Rattus norvegicus Nid2 (Nidogen-2) [B5DFC9]

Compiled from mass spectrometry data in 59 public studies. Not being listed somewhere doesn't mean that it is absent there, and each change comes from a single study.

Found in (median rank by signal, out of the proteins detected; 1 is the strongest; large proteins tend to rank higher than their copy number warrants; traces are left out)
glomerulus  rank 180 of 6200 (1 study)
biotube graft  rank 120 of 1600 (1 study)
RCS cells  rank 180 of 3400 (1 study)
primitive heart tube  rank 380 of 7100 (1 study)
lung  rank 490 of 5100 (3 studies, 380 to 3100)
urine  rank 310 of 1900 (1 study)
trigeminal ganglion  rank 510 of 4800 (1 study)
heart primordium  rank 640 of 7200 (1 study)
submandibular gland  rank 730 of 4700 (1 study)
kidney  rank 680 of 4000 (6 studies, 390 to 1100)
skeletal muscle  rank 580 of 2600 (2 studies, 480 to 680)
medial prefrontal cortex  rank 850 of 4500 (1 study)
heart  rank 960 of 4000 (11 studies, middle half 690 to 1100)
cerebrospinal fluid  rank 420 of 730 (2 studies, 320 to 510)
cochlea  rank 710 of 2000 (1 study)
right atrium  rank 1200 of 5700 (1 study)
neurointermediate lobe of pituitary  rank 1400 of 7400 (2 studies, 980 to 1800)
heart left ventricle  rank 980 of 3300 (4 studies, 810 to 1100)
colon  rank 740 of 1800 (1 study)
muscle  rank 670 of 1400 (1 study)
plantaris muscle  rank 600 of 1100 (1 study)
right ventricle  rank 1000 of 3200 (2 studies, 590 to 1400)
heart ventricle  rank 840 of 2100 (1 study)
kidney tubules  rank 1400 of 5900 (1 study)
spleen  rank 950 of 2600 (1 study)
ovary  rank 910 of 2400 (1 study)
left atrium  rank 1500 of 5600 (1 study)
left ventricle  rank 1400 of 5400 (1 study)
bone marrow mesenchymal stromal cells  rank 1800 of 7300 (1 study)
cardiomyocytes  rank 1600 of 4800 (2 studies, 830 to 2300)
brain  rank 1700 of 5500 (2 studies, 1500 to 2000)
astrocytes  rank 1400 of 3700 (1 study)
prostate  rank 1500 of 3900 (1 study)
testis  rank 1300 of 2900 (3 studies, 1100 to 1400)
atrial cardiomyocytes  rank 1900 of 4400 (1 study)
visual cortex  rank 1300 of 1900 (1 study)
spinal cord  rank 2200 of 5500 (2 studies, 1900 to 2600)
lateral septum  rank 1900 of 3800 (1 study)
liver  rank 1700 of 2800 (3 studies, 1600 to 3800)
hippocampus  rank 2800 of 6800 (4 studies, 2400 to 3100)
medial amygdala  rank 2400 of 4500 (1 study)
cerebellum molecular layer  rank 2900 of 5100 (1 study)
frontal cortex  rank 3300 of 6700 (1 study)
cerebellar white matter  rank 2900 of 4900 (1 study)

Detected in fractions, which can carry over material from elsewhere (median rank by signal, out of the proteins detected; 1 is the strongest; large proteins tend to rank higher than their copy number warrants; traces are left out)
L6 myoblasts, membranes  rank 530 of 6200 (1 study)
NCI-H358 cells in decellularized lung scaffold, extracellular matrix extract (Homo sapiens with Rattus norvegicus)  rank 430 of 3000 (1 study)
cortical neurons, cell surface  rank 250 of 830 (1 study)

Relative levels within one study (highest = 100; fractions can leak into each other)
kidney 100, lung 72, heart 46, skeletal muscle 31, down to liver 6
kidney 100, skeletal muscle 68, lung 67, testis 20

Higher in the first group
membrane-enriched fraction of rat L6 myoblast cell line differentiated into myotubes | 3 days of differentiation vs undifferentiated myoblasts | 1.6-fold (n=3)
membrane-enriched fraction of rat L6 myoblast cell line differentiated into myotubes | 7-day myotubes vs undifferentiated myoblasts | 1.5-fold (n=3)
primary cells from DMBA-induced mammary tumours of female Wistar rats, expanded in culture | 3D spheroid culture vs 2D monolayer culture | 4.9-fold (n=5)

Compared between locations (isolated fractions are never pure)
Rattus norvegicus | kidney vs liver | quantified only in kidney (n=3)
Rattus norvegicus | tubules vs glomeruli, after ex vivo perifusion | 16-fold lower (n=3)
Rattus norvegicus | lung vs kidney | 1.6-fold lower (n=4)
Rattus norvegicus | skeletal muscle vs liver, both fresh frozen | 4.8-fold higher (n=4)
Rattus norvegicus | testis vs kidney | 4.9-fold lower (n=4)